Title: Proteins captured with PRSS37-EGFP versus EGFP alone from mouse testis

PRSS37 is a testis-enriched serine protease-like protein that is predicted to be catalytically inactive and is needed for normal male fertility in mice. Testis lysates from mice carrying an EGFP tag fused to one copy of endogenous Prss37 were immunoprecipitated with anti-GFP beads. The comparison is with testis from transgenic mice that express EGFP alone from the acrosin promoter, which marks proteins that bind the beads or the GFP tag without PRSS37.

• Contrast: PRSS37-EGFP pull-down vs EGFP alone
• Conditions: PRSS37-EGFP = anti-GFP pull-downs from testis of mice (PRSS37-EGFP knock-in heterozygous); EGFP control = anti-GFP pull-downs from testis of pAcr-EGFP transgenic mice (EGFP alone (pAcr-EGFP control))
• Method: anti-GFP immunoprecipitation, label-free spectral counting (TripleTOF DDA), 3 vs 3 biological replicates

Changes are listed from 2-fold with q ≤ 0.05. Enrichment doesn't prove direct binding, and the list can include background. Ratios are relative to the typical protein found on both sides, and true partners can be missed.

Of 956 proteins compared, 4 were enriched.

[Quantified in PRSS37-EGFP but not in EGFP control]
Prss37 (Probable inactive serine protease 37) [Q9DAA4]: 3/3 replicates; Exoc2 (Exocyst complex component 2) [Q9D4H1]: 3/3 replicates; Bbs7 (BBSome complex member BBS7) [Q8K2G4]: 3/3 replicates; Exoc6b (Exocyst complex component 6B) [A6H5Z3]: 3/3 replicates.

Besides PRSS37 itself, two exocyst subunits (EXOC2 and EXOC6B) and the BBSome subunit BBS7 were recovered only with the tagged protein. The exocyst tethers secretory vesicles to the plasma membrane, and the BBSome moves membrane proteins into cilia, which points to membrane-trafficking partners. The control EGFP is made mainly in spermatids and does not follow PRSS37's own expression or location, so some differences may reflect where each bait sits rather than a direct binding.